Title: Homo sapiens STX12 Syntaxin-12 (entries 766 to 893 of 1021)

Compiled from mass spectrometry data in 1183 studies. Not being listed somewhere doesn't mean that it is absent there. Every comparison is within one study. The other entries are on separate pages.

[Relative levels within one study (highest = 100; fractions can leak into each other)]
• cortical neurons 100, neural progenitor cells 32, induced pluripotent stem cells 25
• hepatic stellate cells 100, Kupffer cells 89, liver sinusoidal endothelial cells 38, hepatocytes 17
• foreskin fibroblasts 100, embryoid bodies 29, induced pluripotent stem cells 22
• RKO cells 100, HT-29 cells 85, induced pluripotent stem cells 47
• foreskin fibroblasts 100, embryoid bodies 41, embryonic stem cells 29
• foreskin fibroblasts 100, embryoid bodies 58, embryonic stem cells 26
• MM1 cells 100, Mono-Mac-6 cells 98, UT-7 cells 90, MOLM-13 cells 90, down to KG-1a cells 24
• SK-MEL-3 cells 100, RPMI-7951 cells 66, SK-MEL-1 cells 60, G-361 cells 35, down to SH-4 cells 31
• foreskin fibroblasts 100, 2102Ep cells 8
• PNT2 cells membranes 100, Caco-2 cells membranes 75, SK-BR-3 cells membranes 32
• HUVEC 100, iPSC-derived endothelial cells 85, induced pluripotent stem cells 9
• fractions of trophectoderm stem cells: nanovesicles 100, whole 44, extracellular vesicles 43
• HEK293T cells 100, SK-N-AS cells 63, Jurkat cells 52, CAL-33 cells 46
• HEK293T cells 100, RPE1 cells 58, HCT116 cells 44, U2OS cells 41
• SNU-387 cells 100, HLE cells 39, SNU-182 cells 38, Huh7 cells 36, down to Hep3B cells 12
• K562 cells 100, LPS141 cells 95, MCF7 cells 81, BLM cells 79, down to SK-MEL-147 cells 47
• AsPC-1 cells 100, PANC-1 cells 54, HPAC cells 42, SW1990 cells 41, down to Panc 10.05 cells 25
• KURAMOCHI cells 100, CaOV3 cells 71, ES-2 cells 56, JHOC-5 cells 46, down to NIH:OVCAR-3 cells 16
• BT-549 cells 100, MDA-MB-231 cells 29, MCF10A cells 17
• fractions of HEK293T cells: REEP5-positive ER membrane vesicles 100, microsomes 93, whole 25
• fractions of HEK293T cells: microsomes 100, SEC61b-positive ER membrane vesicles 53, whole 22
• fractions of MDA-MB-231 cells: small extracellular vesicles 100, large extracellular vesicles 50, blebbisomes 36, motile vesicles 31

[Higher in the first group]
• long-term zinc treatment vs untreated [human 22Rv1 prostate cancer cells]: 1.5-fold (n=3)
• dBET6-resistant vs parental [human A1847 ovarian cancer cells]: 2.2-fold (n=4)
• thalidomide-degrader-resistant vs parental [human A1847 ovarian cancer cells]: 1.7-fold (n=4)
• CR-1-31-B (10 nM, 36 h) vs DMSO [human A375 melanoma cells]: 1.6-fold (n=4)
• PRDX6 knockdown vs control siRNA, both with 4 Gy ionizing radiation [human A549 lung carcinoma cells]: 1.6-fold (n=3)
• BT-549 triple-negative breast cancer cells vs non-tumorigenic MCF-10A cells [human BT-549 breast cancer cells vs human MCF-10A breast epithelial cells]: 5.6-fold (n=9)
• hESC-macrophage engraftment vs no macrophages, day 3 [engineered cardiac microtissues from human embryonic stem cell-derived cardiomyocytes and fibroblasts]: 1.8-fold (n=7)
• hESC-macrophage engraftment vs no macrophages, day 14 [engineered cardiac microtissues from human embryonic stem cell-derived cardiomyocytes and fibroblasts]: 1.8-fold (n=9)
• STBD1 siRNA knockdown vs control siRNA [human clear cell renal cell carcinoma (ccRCC) cell line cells]: 1.6-fold (n=3)
• day 25 vs day 0 of differentiation [human cerebral organoids derived from stem cells]: 1.5-fold (n=4)
• day 43 vs day 0 of differentiation [human cerebral organoids derived from stem cells]: 2.1-fold (n=4)
• day 70 vs day 0 of differentiation [human cerebral organoids derived from stem cells]: 3.5-fold (n=4)
• day 120 vs day 0 of differentiation [human cerebral organoids derived from stem cells]: 3.6-fold (n=4)
• 48 h after BCR stimulation vs before stimulation [primary chronic lymphocytic leukemia B cells from peripheral blood of patients, cultured ex vivo]: 1.6-fold (n=6)
• 96 h after BCR stimulation vs before stimulation [primary chronic lymphocytic leukemia B cells from peripheral blood of patients, cultured ex vivo]: 2.8-fold (n=6)
• differentiated cells vs stem cells [differentiated epithelial cells of human colon organoids grown in vitro vs stem cells of human colon organoids grown in vitro]: 1.7-fold (n=3)
• neurons vs neural progenitor cells [cortical neurons differentiated from human induced pluripotent stem cells vs neural progenitor cells differentiated from human induced pluripotent stem cells]: 2.9-fold (n=6)
• cortical organoids (IDMA medium) vs undifferentiated iPSCs [10-week cortical organoids differentiated from human induced pluripotent stem cells vs human induced pluripotent stem cells (UCLiOO017-A-1 line)]: 14-fold (n=3)
• cortical organoids (BrainPhys medium) vs undifferentiated iPSCs [10-week cortical organoids differentiated from human induced pluripotent stem cells vs human induced pluripotent stem cells (UCLiOO017-A-1 line)]: 8.2-fold (n=3)
• FBL knockdown vs scrambled control, 96 h [cultured human cells]: 1.5-fold (n=3)
• conversion into adipocyte-like cells vs non-converted fibroblasts [normal human dermal fibroblasts cultured in vitro]: 1.5-fold (n=6)
• 14 days of differentiation (PBS) vs undifferentiated [human neural stem cells differentiated in culture for 14 days vs human neural stem cells in culture]: 2-fold (n=3)
• 30 days of differentiation vs undifferentiated stem cells [human neocortex-derived neuroepithelial stem cell cultures]: 1.6-fold (n=3)
• 120 days of differentiation vs undifferentiated stem cells [human neocortex-derived neuroepithelial stem cell cultures]: 2.4-fold (n=2)
• embryoid body differentiation vs undifferentiated stem cells [embryoid bodies differentiated from human H9 embryonic stem cells vs human H9 embryonic stem cells]: 1.4-fold (n=3)
• embryoid body differentiation vs undifferentiated stem cells [embryoid bodies differentiated from human HS980 embryonic stem cells vs human HS980 embryonic stem cells]: 2.1-fold (n=3)
• toxic epidermal necrolysis vs healthy skin [pan-cytokeratin-positive keratinocytes laser-microdissected from FFPE skin biopsies of people]: 1.6-fold (n=5)
• active eosinophilic esophagitis vs controls without active disease [esophageal biopsies from people]: 1.8-fold (n=15)
• YRDC knockdown vs control knockdown, both in high threonine medium [human GSC456 glioblastoma stem cells]: 1.4-fold (n=4)
• hydrocortisone (2.75 µM, 48 h) vs vehicle [human H1944 lung adenocarcinoma cells grown after hormone deprivation]: 1.5-fold (n=3)
• gefitinib-resistant HCC827/GR vs parental HCC827 [human HCC827 lung adenocarcinoma cells]: 1.9-fold (n=3)
• ATP5F1B knockout vs wild type [human HEK293 cells]: 1.5-fold (n=3)
• chronic heat stress 39 °C for 4 days vs 37 °C, Hsp90α knockout [human HEK293T cells]: 1.5-fold (n=3)
• chronic heat stress 39 °C for 4 days vs 37 °C, Hsp90β knockout [human HEK293T cells]: 1.5-fold (n=3)
• TSPAN3 overexpression vs CD63 overexpression [extracellular vesicles from human HEK-293T cells]: 1.7-fold (n=3)
• day 12 of HC3X differentiation vs day 0 undifferentiated [human induced pluripotent stem cells undergoing hepatogenic differentiation]: 6.3-fold (n=4)
• day 20 of HC3X differentiation vs day 0 undifferentiated [human induced pluripotent stem cells undergoing hepatogenic differentiation]: 7.3-fold (n=4)
• serum-free substitute vs fetal bovine serum at seeding, 1 week culture [3D spheroids of primary human hepatocytes]: 1.5-fold (n=4)
• CD44 siRNA knockdown vs control [human Hs578T breast cancer cells]: 1.6-fold (n=3)
• PSTK knockout vs wild type, both treated with BSO [human HT-1080 cells]: 2.4-fold (n=5)
• replicative senescent vs proliferative [NP-40-soluble fraction of human IMR90 lung fibroblasts]: 1.5-fold (n=4)
• induced hepatocytes vs iPSCs, both control [induced hepatocytes differentiated from human iPSCs in culture vs human induced pluripotent stem cells]: 14-fold (n=5)
• Ngn2-induced neurons (18 days) vs hiPSCs [human hiPSC-derived Ngn2-induced neurons vs human hiPSCs]: 22-fold (n=2)
• day 1 vs day 0 of neuronal differentiation [H9 human embryonic stem cells differentiating into induced neurons by NGN2 induction]: 1.5-fold (n=2)
• day 2 vs day 0 of neuronal differentiation [H9 human embryonic stem cells differentiating into induced neurons by NGN2 induction]: 2-fold (n=2)
• day 4 vs day 0 of neuronal differentiation [H9 human embryonic stem cells differentiating into induced neurons by NGN2 induction]: 2.4-fold (n=2)
• day 6 vs day 0 of neuronal differentiation [H9 human embryonic stem cells differentiating into induced neurons by NGN2 induction]: 2.8-fold (n=2); this study has 3 more such comparisons
• 9 days of differentiation vs undifferentiated iPSCs [human iPSC-derived NGN2-induced glial-free excitatory neurons (igNeurons) differentiated from iPSCs]: 6.8-fold (n=3)
• day 40 neurons vs undifferentiated iPSCs [human iPSC-derived NGN2-induced glial-free excitatory neurons (igNeurons) differentiated from iPSCs]: 15-fold (n=3)
• day 7 of neuronal induction vs undifferentiated iPSCs [human iPSC-derived cells carrying doxycycline-inducible NGN2, cultured feeder-free]: 10-fold (n=3)
• day 14 of neuronal induction vs undifferentiated iPSCs [human iPSC-derived cells carrying doxycycline-inducible NGN2, cultured feeder-free]: 9.1-fold (n=3)
• day 60 vs day 5 of maturation, wild type [human iPSC-derived cardiomyocytes]: 2-fold (n=3)
• day 60 vs day 5 of maturation, cTnC D65A mutant [human iPSC-derived cardiomyocytes]: 4.6-fold (n=3)
• iPSC-derived endothelial cells (day 21) vs undifferentiated iPSCs [human iPSC-derived endothelial cells vs human induced pluripotent stem cells]: 8.9-fold (n=3)
• day 17 of differentiation vs day 0 [human induced pluripotent stem cells differentiated into keratinocytes in culture]: 4.2-fold (n=5)
• IFNγ plus LPS (48 h) vs untreated [macrophages differentiated from human induced pluripotent stem cells]: 1.9-fold (n=3)
• IFNγ plus LPS vs IL-4 (48 h) [macrophages differentiated from human induced pluripotent stem cells]: 1.5-fold (n=3)
• day 3 of neuronal differentiation vs undifferentiated iPSCs [human KOLF2.1J iPSCs differentiated into neurons in culture]: 2.9-fold (n=5)
• day 7 of neuronal differentiation vs undifferentiated iPSCs [human KOLF2.1J iPSCs differentiated into neurons in culture]: 9.8-fold (n=5)
• day 10 of neuronal differentiation vs undifferentiated iPSCs [human KOLF2.1J iPSCs differentiated into neurons in culture]: 12-fold (n=5)
• day 14 of neuronal differentiation vs undifferentiated iPSCs [human KOLF2.1J iPSCs differentiated into neurons in culture]: 15-fold (n=5); this study has 2 more such comparisons
• day 3 vs day 0 of doxycycline-induced NGN3 differentiation [human NGN3-inducible iPSC-derived neurons (NGN3m line) differentiated in culture]: quantified only in Day 3 (n=3)
• day 5 vs day 0 of doxycycline-induced NGN3 differentiation [human NGN3-inducible iPSC-derived neurons (NGN3m line) differentiated in culture]: quantified only in Day 5 (n=3)
• day 5 vs day 3 of doxycycline-induced NGN3 differentiation [human NGN3-inducible iPSC-derived neurons (NGN3m line) differentiated in culture]: 3-fold (n=3)
• day 4 of differentiation vs day 0 iPSCs [human Ff-I01 iPSCs differentiated into hepatocyte-like cells in 2D culture]: 2.3-fold (n=2)
• day 7 of differentiation vs day 0 iPSCs [human Ff-I01 iPSCs differentiated into hepatocyte-like cells in 2D culture]: 3.2-fold (n=3)
• day 9 of differentiation vs day 0 iPSCs [human Ff-I01 iPSCs differentiated into hepatocyte-like cells in 2D culture]: 3.7-fold (n=3)
• day 11 of differentiation vs day 0 iPSCs [human Ff-I01 iPSCs differentiated into hepatocyte-like cells in 2D culture]: 4.6-fold (n=3); this study has 3 more such comparisons
• PMA vs untreated, in SNORD98-inactivated cells [human K562 cells with SNORD98 gene inactivated]: 1.5-fold (n=4)
• MYLIP knockdown vs non-targeting control [lysosomes isolated by Lyso-IP from human K562 CRISPRi cells (total lysosomal extract)]: 1.5-fold (n=3)
• 10-fold excess cysteine vs complete medium (24 h) [human K562 cells]: 1.6-fold (n=4)
• MALAT1 knockdown vs negative control [human LM3 hepatocellular carcinoma cells]: 1.8-fold (n=3)
• LNCaP prostate cancer cells vs benign RWPE-1 cells, both in MEM [human LNCaP prostate cancer cells vs human RWPE-1 benign prostate epithelial cells]: 1.9-fold (n=3)
• 10 nM R1881 vs ethanol vehicle [human LNCaP cells grown in charcoal-stripped serum medium]: 1.7-fold (n=3)
• day 15 of differentiation vs day 0, wild type [human LUHMES cells differentiated towards neurons in culture]: 12-fold (n=3)
• CL1-5 cell line vs CL1-0 cell line [membrane proteins from human lung adenocarcinoma cell lines]: 1.7-fold (n=3)
• M1 macrophages vs monocytes [monocyte-derived myeloid cells from healthy human blood donors vs monocytes from healthy human blood donors]: 4.2-fold (n=3)
• M2 macrophages vs monocytes [monocyte-derived myeloid cells from healthy human blood donors vs monocytes from healthy human blood donors]: 3.4-fold (n=3)
• TGF-β1 (10 days) vs untreated [human MCF10A cells]: 1.5-fold (n=2)
• FGF2 (24 h) vs control [human MCF-7 breast cancer cells]: 1.5-fold (n=3)
• long-term estrogen-deprived (LTED) vs parental, both serum-starved and unstimulated [human MCF7 breast cancer cells]: 1.7-fold (n=3)
• tamoxifen-resistant (TAMR) vs parental, both serum-starved and unstimulated [human MCF7 breast cancer cells]: 1.7-fold (n=3)
• long-term estrogen-deprived (LTED) cells in their own estrogen-free medium vs parental cells in normal medium [human MCF7 breast cancer cells]: 2.1-fold (n=3)
• tamoxifen-resistant (TAMR) cells with 4-hydroxytamoxifen vs parental cells in normal medium [human MCF7 breast cancer cells]: 1.7-fold (n=3)
• long-term estrogen deprivation vs parental regular medium [human MCF7 breast cancer cells]: 1.6-fold (n=3)
• palbociclib (7 days) vs DMSO, in serum-containing medium [human MDA-MB-231 breast cancer cells]: 2.6-fold (n=2)
• palbociclib (7 days) vs DMSO, serum-free medium for the last 24 h [human MDA-MB-231 breast cancer cells]: 2.4-fold (n=3)
• palbociclib (7 days) vs DMSO [serum-free culture medium of human MDA-MB-231 breast cancer cells]: 1.5-fold (n=3)
• MDA-MB-231 triple-negative breast cancer cells vs non-tumorigenic MCF-10A cells [human MDA-MB-231 breast cancer cells vs human MCF-10A breast epithelial cells]: 1.6-fold (n=9)
• radioresistant vs parental (radiosensitive) [human MDA-MB-231 triple-negative breast cancer cells]: 2.1-fold (n=3)
• P3H1 siRNA vs control siRNA [human MIA PaCa-2 pancreatic cancer cells]: 3.7-fold (n=3)
• E14 (1 µM, 18 h) vs DMSO [human MM.1S multiple myeloma cells]: 1.6-fold (n=4)
• differentiation time point 10 vs time point 1 [human iPSC-derived patterned motor neurons]: 5-fold (n=2)
• P3H1 siRNA vs control siRNA [human PANC-1 pancreatic cancer cells]: 2.7-fold (n=3)
• pancreatic ductal adenocarcinoma vs normal [formalin-fixed paraffin-embedded pancreas tissue from people]: 1.7-fold (n=9)
• day 59 duct-like organoids vs day 13 pancreatic progenitors [pancreatic cells differentiated in vitro from human embryonic stem cell line HUES8]: 1.8-fold (n=3)
• 500 nM brequinar (7 days) vs DMSO [human PaTu-8902 pancreatic cancer cells]: 1.3-fold (n=3)
• 5 uM brequinar (7 days) vs DMSO [human PaTu-8902 pancreatic cancer cells]: 1.7-fold (n=3)
• ZNF217 knockout vs wild type [human RC-K8 lymphoma cell clones]: 1.6-fold (n=4)
• day 3 vs day 0 of neuronal induction, 2D culture [human ReNcell neural stem cells differentiated into neurons]: 1.4-fold (n=2)
• day 8 vs day 0 of neuronal induction, 2D culture [human ReNcell neural stem cells differentiated into neurons]: 1.9-fold (n=2)
• day 18 vs day 0 of neuronal induction, 2D culture [human ReNcell neural stem cells differentiated into neurons]: 2.5-fold (n=2)
• palbociclib 6 days vs 2 days [human RPE1 cells arrested in G1 with palbociclib]: 1.5-fold (n=3)
• palbociclib alone (enlarged) vs palbociclib plus Torin1 for 6 days [human RPE1 cells arrested in G1 with palbociclib]: 1.3-fold (n=3)
• differentiated vs undifferentiated, wild type [human SH-SY5Y neuroblastoma cells]: 1.6-fold (n=3)